== Lysyl oxidase-like 1 (I79_008970), Cricetulus griseus [G3HEI6] ==

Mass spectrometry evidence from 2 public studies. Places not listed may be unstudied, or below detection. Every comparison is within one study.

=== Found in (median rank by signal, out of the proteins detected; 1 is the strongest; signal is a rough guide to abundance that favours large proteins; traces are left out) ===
- CHO-K1GS cells — rank 2700 of 4700 (1 study)

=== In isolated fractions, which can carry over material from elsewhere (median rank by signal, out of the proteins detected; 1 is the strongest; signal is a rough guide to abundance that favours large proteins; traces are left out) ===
- CHO cells, culture medium — rank 300 of 1400 (1 study)

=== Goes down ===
- non-antibody-producing CHO-K1GS cells grown in shake-flask culture | stationary phase (168 h) vs exponential growth phase (96 h) | quantified only in Exponential (n=4)